Probable protein phosphatase 2C 54 (At4g11040) in Arabidopsis thaliana

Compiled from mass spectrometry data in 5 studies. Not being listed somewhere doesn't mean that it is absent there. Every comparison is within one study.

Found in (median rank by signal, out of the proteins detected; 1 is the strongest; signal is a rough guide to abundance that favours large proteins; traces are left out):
- seed: #990 of 4400 (2 studies, 630 to 1400)
- dry seed: #1800 of 2800 (1 study)

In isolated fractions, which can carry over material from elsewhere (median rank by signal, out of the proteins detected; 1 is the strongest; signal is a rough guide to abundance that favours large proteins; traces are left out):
- seed, monosomes: #830 of 6300 (1 study)

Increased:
- Cvi-0 vs Col-0, imbibed seeds, monosomal fraction [seeds of Arabidopsis thaliana accession Cvi-0 vs seeds of Arabidopsis thaliana accession Col-0]: 3.1x (n=3)
- Cvi-0 vs Col-0, imbibed seeds, polysomal fraction [seeds of Arabidopsis thaliana accession Cvi-0 vs seeds of Arabidopsis thaliana accession Col-0]: 3.8x (n=3)

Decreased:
- 24 h white light vs 0 h (etiolated) [whole seedlings of Arabidopsis thaliana Col-0 grown 3 days in the dark]: 1.9x (n=3)
- 48 h white light vs 0 h (etiolated) [whole seedlings of Arabidopsis thaliana Col-0 grown 3 days in the dark]: 3.3x (n=3)
- 72 h white light vs 0 h (etiolated) [whole seedlings of Arabidopsis thaliana Col-0 grown 3 days in the dark]: 4.7x (n=3)
- 96 h white light vs 0 h (etiolated) [whole seedlings of Arabidopsis thaliana Col-0 grown 3 days in the dark]: 8.8x (n=3)